== Whole-cell proteome of SILAC-labelled cultured human cells used as input for mRNA interactome capture [1-482 of 1931] ==

Human cells grown in culture were metabolically labelled with stable-isotope amino acids (SILAC) and lysed, and a small share of the total lysate was kept as the input proteome before polyadenylated mRNAs and their bound proteins were pulled down on oligo(dT) beads. This input is the reference for estimating what fraction of each mRNA-binding protein is captured with mRNA. The study focused on mRNA-binding proteins, including the cardiac splicing regulator RBM20, and on how phosphorylation changes their RNA binding.

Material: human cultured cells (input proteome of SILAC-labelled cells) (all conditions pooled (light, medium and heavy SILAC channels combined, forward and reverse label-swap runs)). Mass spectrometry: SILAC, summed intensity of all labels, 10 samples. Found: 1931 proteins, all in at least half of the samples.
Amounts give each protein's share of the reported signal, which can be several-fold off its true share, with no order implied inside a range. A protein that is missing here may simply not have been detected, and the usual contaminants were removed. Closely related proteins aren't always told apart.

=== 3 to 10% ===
* ACTG1 [P63261]

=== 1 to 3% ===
* EEF1A1/EEF1A1P5 [P68104]
* ENO1 [P06733]
* GAPDH [P04406]
* H2AC20/H2AC18/H2AC14/… [Q16777]
* H2BC14/H2BC15/H2BC9/… [Q99879]
* H3-3A/H3-4/H3-5 [P84243]
* H4C1 [P62805]
* HNRNPA2B1 [P22626]
* HSP90AA1 [P07900]
* HSPA1B/HSPA1A [P0DMV9]
* HSPD1 [P10809]
* NPM1 [P06748]
* TUBA1B/TUBA4A [P68363]
* TUBB4B [P68371]
* VIM [P08670]

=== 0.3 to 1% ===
* ALDOA [P04075]
* ATP5F1A [P25705]
* ATP5F1B [P06576]
* CCT2 [P78371]
* CCT5 [P48643]
* CCT8 [P50990]
* CKB [P12277]
* CLTC [Q00610]
* DHX9 [Q08211]
* EEF2 [P13639]
* EIF4A1 [P60842]
* H1-2 [P16403]
* HNRNPA1/HNRNPA1L2/HNRNPA1L3 [P09651]
* HNRNPC [G3V4C1]
* HNRNPH1 [P31943]
* HNRNPK [P61978]
* HNRNPM [P52272]
* HNRNPU [Q00839]
* HSP90AB1 [P08238]
* HSPA5 [P11021]
* HSPA8 [P11142]
* HSPA9 [P38646]
* ILF3 [Q12906]
* LDHA [P00338]
* LDHB [P07195]
* MDH2 [P40926]
* NCL [P19338]
* NME2 [P22392]
* NONO [Q15233]
* PARP1 [P09874]
* PGK1 [P00558]
* PKM [P14618]
* PPIA [P62937]
* PRDX1 [Q06830]
* SFPQ [P23246]
* SLC25A6 [P12236]
* TCP1 [P17987]
* TPI1 [P60174]
* UBA1 [P22314]
* YWHAE [P62258]

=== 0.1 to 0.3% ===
* ACAT1 [P24752]
* ACLY [P53396]
* ACTA1/ACTC1/ACTG2/… [P68133]
* ACTN4 [O43707]
* AHCY [P23526]
* AIFM1 [O95831]
* ALDH18A1 [P54886]
* ATIC [P31939]
* ATP1A1 [P05023]
* C1QBP [Q07021]
* CA2 [P00918]
* CALM3/CALM2/CALM1 [P0DP25]
* CALR [P27797]
* CANX [P27824]
* CCT3 [P49368]
* CCT4 [P50991]
* CCT6A [P40227]
* CCT7 [Q99832]
* CFL1 [P23528]
* CS [O75390]
* DDX17 [Q92841]
* DDX21 [Q9NR30]
* DDX39B [Q13838]
* DDX3X [O00571]
* DDX5 [P17844]
* DKFZp686J1372 [Q5HYB6]
* DPYSL5 [Q9BPU6]
* EEF1B2 [P24534]
* EEF1D [P29692]
* EEF1G [P26641]
* EIF4A3 [P38919]
* EIF5A/EIF5AL1 [P63241]
* EPRS1 [P07814]
* FASN [P49327]
* FKBP4 [Q02790]
* FLNA [P21333]
* GANAB [Q14697]
* GART [P22102]
* GDI2 [P50395]
* GLUD1/GLUD2 [P00367]
* GOT2 [P00505]
* GPI [P06744]
* GSTP1 [P09211]
* H2AZ2/H2AZ1 [Q71UI9]
* H2BC21/H2BC3/H2BC17/… [Q16778]
* H3-7 [Q5TEC6]
* H3C15 [Q71DI3]
* HMGB1/HMGB1P1 [P09429]
* HNRNPA3 [P51991]
* HNRNPAB [Q99729]
* HNRNPD [Q14103]
* HNRNPF [P52597]
* HNRNPL [P14866]
* HNRNPR [O43390]
* HSD17B10 [Q99714]
* HSP90B1 [P14625]
* HSPA4 [P34932]
* HSPA6/HSPA7 [P17066]
* HSPE1 [P61604]
* IGF2BP1 [Q9NZI8]
* ILF2 [Q12905]
* IMPDH2 [P12268]
* KHDRBS1 [Q07666]
* KHSRP [Q92945]
* KPNB1 [Q14974]
* LMNB1 [P20700]
* LRPPRC [P42704]
* MATR3 [P43243]
* MIF [P14174]
* MTHFD1 [P11586]
* MYH9 [P35579]
* OAT [P04181]
* P4HB [P07237]
* PA2G4 [Q9UQ80]
* PABPC1/PABPC3 [P11940]
* PAICS [P22234]
* PCBP2 [Q15366]
* PCNA [P12004]
* PDIA3 [P30101]
* PDIA4 [P13667]
* PDIA6 [Q15084]
* PFN1 [P07737]
* PGAM1 [P18669]
* PHB1 [P35232]
* PHB2 [Q99623]
* PHGDH [O43175]
* PLS3 [P13797]
* PPA1 [Q15181]
* PPIB [P23284]
* PRDX2 [P32119]
* PRDX3 [P30048]
* PRDX6 [P30041]
* PRKDC [P78527]
* PTBP1 [P26599]
* PTMA [P06454]
* RACK1 [P63244]
* RAN [P62826]
* RANBP1 [P43487]
* RBMX [P38159]
* RPL10 [P27635]
* RPL12 [P30050]
* RPL13 [P26373]
* RPL18 [Q07020]
* RPL23 [P62829]
* RPL23A [P62750]
* RPL3 [P39023]
* RPL4 [P36578]
* RPL5 [P46777]
* RPL6 [Q02878]
* RPL7 [P18124]
* RPL7A [P62424]
* RPL8 [P62917]
* RPL9 [P32969]
* RPLP0/RPLP0P6 [P05388]
* RPLP2 [P05387]
* RPS12 [P25398]
* RPS18 [P62269]
* RPS19 [P39019]
* RPS2 [P15880]
* RPS27A [P62979]
* RPS3 [P23396]
* RPS3A [P61247]
* RPS4X [P62701]
* RPS6 [P62753]
* RPS7 [P62081]
* RPS8 [P62241]
* RPSA [P08865]
* SERBP1 [Q8NC51]
* SET/SETSIP [Q01105]
* SHMT2 [P34897]
* SOD1 [P00441]
* SRSF3 [P84103]
* SSB [P05455]
* STIP1 [P31948]
* TAGLN2 [P37802]
* TKT [P29401]
* TRAP1 [Q12931]
* TUBB [P07437]
* TUBB2B [Q9BVA1]
* TUFM [P49411]
* TXN [P10599]
* VCP [P55072]
* VDAC1 [P21796]
* VDAC2 [P45880]
* XRCC5 [P13010]
* XRCC6 [P12956]
* YARS1 [P54577]
* YBX1 [P67809]
* YWHAQ [P27348]
* YWHAZ [P63104]

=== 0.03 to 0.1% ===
* AARS1 [P49588]
* ACADM [P11310]
* ACO2 [Q99798]
* ACTB [P60709]
* ADH5 [P11766]
* AK2 [P54819]
* AKR1B1 [P15121]
* ALDH2 [P05091]
* ALYREF [E9PB61]
* ANP32A [P39687]
* ANXA2/ANXA2P2 [P07355]
* ANXA5 [P08758]
* ANXA6 [P08133]
* APEX1 [P27695]
* ARF1/ARF3 [P84077]
* ARHGDIA [P52565]
* ASNS [P08243]
* ATP2A2 [P16615]
* ATP5F1C [P36542]
* ATP5PB [P24539]
* ATP5PO [P48047]
* BANF1 [O75531]
* BCAP31 [P51572]
* BCLAF1 [Q9NYF8]
* BIOIDFLAG
* BTF3 [P20290]
* BUB3 [O43684]
* CACYBP [Q9HB71]
* CAND1 [Q86VP6]
* CAP1 [Q01518]
* CAPZA1 [P52907]
* CBR1 [P16152]
* CBX3 [Q13185]
* CKAP4 [Q07065]
* CKMT1A [P12532]
* CLIC1 [O00299]
* COX4I1 [P13073]
* COX5A [P20674]
* CSE1L [P55060]
* CYB5R3 [P00387]
* CYCS [P99999]
* DARS1 [P14868]
* DDB1 [Q16531]
* DDT/DDTL [P30046]
* DDX1 [Q92499]
* DDX18 [Q9NVP1]
* DHX15 [O43143]
* DLD [P09622]
* DYNC1H1 [Q14204]
* ECHS1 [P30084]
* EFTUD2 [Q15029]
* EIF3A [Q14152]
* EIF3B [P55884]
* EIF3C/EIF3CL [Q99613]
* EIF3F [O00303]
* EIF3I [Q13347]
* EIF3L [Q9Y262]
* EIF4G1 [Q04637]
* EIF4H [Q15056]
* ELAVL1 [Q15717]
* ERH [P84090]
* ESD [P10768]
* ETFA [P13804]
* ETFB [P38117]
* EZR [P15311]
* FBL [P22087]
* FLNB [O75369]
* FUBP1 [Q96AE4]
* FUS [P35637]
* G3BP1 [Q13283]
* GARS1 [P41250]
* GLO1 [Q04760]
* H1-0 [P07305]
* H1-10 [Q92522]
* HADH [Q16836]
* HADHA [P40939]
* HADHB [P55084]
* HINT1 [P49773]
* HMGB2 [P26583]
* HNRNPA0 [Q13151]
* HNRNPDL [O14979]
* HNRNPH3 [P31942]
* HPRT1 [P00492]
* HSD17B4 [P51659]
* HSPH1 [Q92598]
* HYOU1 [Q9Y4L1]
* IARS1 [P41252]
* IDH3A [P50213]
* IMMT [Q16891]
* IPO5 [O00410]
* IQGAP1 [P46940]
* KPNA2 [P52292]
* LAP3 [P28838]
* LARS1 [Q9P2J5]
* LMNA [P02545]
* LMNB2 [Q03252]
* LRRC59 [Q96AG4]
* LTA4H [P09960]
* LUC7L2 [Q9Y383]
* MACROH2A1 [O75367]
* MAPRE1 [Q15691]
* MCM4 [P33991]
* MDH1 [P40925]
* MSN [P26038]
* MT-CO2 [P00403]
* MYBBP1A [Q9BQG0]
* MYH10 [P35580]
* MYL6 [P60660]
* NACA [Q13765]
* NAP1L1 [P55209]
* NASP [P49321]
* NME1 [P15531]
* NOLC1 [Q14978]
* NOP2 [P46087]
* NOP56 [O00567]
* NOP58 [Q9Y2X3]
* NPEPPS [P55786]
* NUDC [Q9Y266]
* PARK7 [Q99497]
* PCBP1 [Q15365]
* PCMT1 [P22061]
* PDCD6IP [Q8WUM4]
* PDHA1 [P08559]
* PDHB [P11177]
* PEBP1 [P30086]
* PFAS [O15067]
* PFKM [P08237]
* PGD [P52209]
* PGRMC1 [O00264]
* PNP [P00491]
* PPP1CA [P62136]
* PPP2R1A [P30153]
* PRKCSH [P14314]
* PRMT1 [Q99873]
* PRPF19 [Q9UMS4]
* PRPF8 [Q6P2Q9]
* PSAT1 [Q9Y617]
* PSMA1 [P25786]
* PSMA2 [P25787]
* PSMA5 [P28066]
* PSMA6 [P60900]
* PSMA7 [O14818]
* PSMB1 [P20618]
* PSMB5 [P28074]
* PSMC2 [P35998]
* PSMC4 [P43686]
* PSMC5 [P62195]
* PSMC6 [P62333]
* PSMD1 [Q99460]
* PSMD11 [O00231]
* PSMD2 [Q13200]
* PTGES3 [Q15185]
* PUF60 [E9PQ56]
* PYCR1 [P32322]
* PYCR2 [Q96C36]
* PYGL [P06737]
* RAB1A [P62820]
* RARS1 [P54136]
* RBBP4 [Q09028]
* RBM14 [Q96PK6]
* RBM39 [Q14498]
* RCC1 [P18754]
* RCC2 [Q9P258]
* RHOA [P61586]
* RPL10A [P62906]
* RPL11 [P62913]
* RPL13A [P40429]
* RPL14 [P50914]
* RPL15 [P61313]
* RPL17 [P18621]
* RPL18A [Q02543]
* RPL19 [P84098]
* RPL21 [P46778]
* RPL22 [P35268]
* RPL24 [P83731]
* RPL26 [P61254]
* RPL27 [P61353]
* RPL27A [P46776]
* RPL28 [P46779]
* RPL29 [P47914]
* RPL30 [P62888]
* RPL31 [P62899]
* RPL32 [P62910]
* RPL34 [P49207]
* RPL35 [P42766]
* RPL36 [Q9Y3U8]
* RPL37A [P61513]
* RPLP1 [P05386]
* RPN1 [P04843]
* RPN2 [P04844]
* RPS10 [P46783]
* RPS11 [P62280]
* RPS13 [P62277]
* RPS14 [P62263]
* RPS15 [P62841]
* RPS15A [P62244]
* RPS16 [P62249]
* RPS17 [P08708]
* RPS20 [P60866]
* RPS21 [P63220]
* RPS23 [P62266]
* RPS24 [P62847]
* RPS25 [P62851]
* RPS26/RPS26P11 [P62854]
* RPS27 [P42677]
* RPS28 [P62857]
* RPS5 [P46782]
* RPS9 [P46781]
* RSL1D1 [O76021]
* RTCB [Q9Y3I0]
* RUVBL1 [Q9Y265]
* RUVBL2 [Q9Y230]
* SAFB [Q15424]
* SARNP [P82979]
* SDHA [P31040]
* SERPINH1 [P50454]
* SF1 [Q15637]
* SF3A1 [Q15459]
* SF3B1 [O75533]
* SF3B2 [Q13435]
* SF3B3 [Q15393]
* SFXN1 [Q9H9B4]
* SLC25A3 [Q00325]
* SLC25A5 [P05141]
* SLC3A2 [P08195]
* SND1 [Q7KZF4]
* SNRNP200 [O75643]
* SNRNP70 [P08621]
* SNRPD1 [P62314]
* SNRPD2 [P62316]
* SNRPD3 [P62318]
* SNRPF [P62306]
* SNRPN/SNRPB [P63162]
* SNU13 [P55769]
* SPTAN1 [Q13813]
* SPTBN1 [Q01082]
* SRRM2 [Q9UQ35]
* SRSF1 [Q07955]
* SRSF2 [Q01130]
* SRSF6 [Q13247]
* SRSF7 [Q16629]
* SSBP1 [Q04837]
* SSRP1 [Q08945]
* ST13/ST13P5/ST13P4 [P50502]
* STMN1 [P16949]
* STOML2 [Q9UJZ1]
* STRAP [Q9Y3F4]
* SUMO2 [P61956]
* SUPT16H [Q9Y5B9]
* SYNCRIP [O60506]
* TALDO1 [P37837]
* TARDBP [Q13148]
* TARS1 [P26639]
* TBCA [O75347]
* TCOF1 [Q13428]
* THRAP3 [Q9Y2W1]
* TLN1 [Q9Y490]
* TMPO [P42167]
* TOP1 [P11387]
* TOP2A [P11388]
* TPR [P12270]
* TPT1 [P13693]
* TRA2B [P62995]
* TRIM28 [Q13263]
* U2AF1 [Q01081]
* U2AF2 [P26368]
* UCHL1 [P09936]
* UQCRC1 [P31930]
* UQCRC2 [P22695]
* VCL [P18206]
* VDAC3 [Q9Y277]
* WARS1 [P23381]
* XPO1 [O14980]
* YWHAB [P31946]
* YWHAG [P61981]
* YWHAH [Q04917]

The top of the list is what a whole-cell lysate should show: cytoplasmic actin, tubulins, core histones, HSP90 and HSP70 chaperones, elongation factors and glycolytic enzymes such as enolase, GAPDH and pyruvate kinase. Abundant nuclear RNA-binding proteins, including several hnRNPs, nucleophosmin and nucleolin, also rank high, which fits proliferating cultured cells.